2-Hydroxy-3-methylpentanoic acid

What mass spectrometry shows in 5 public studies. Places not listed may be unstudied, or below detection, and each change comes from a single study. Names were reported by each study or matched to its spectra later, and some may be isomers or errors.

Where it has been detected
feces (Homo sapiens) — 3 studies
blood serum (Homo sapiens) — 1 study
kidney cortex (Mus musculus) — 1 study

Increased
Crohn's disease vs non-IBD controls, in human stool samples: 2.9-fold (n=56)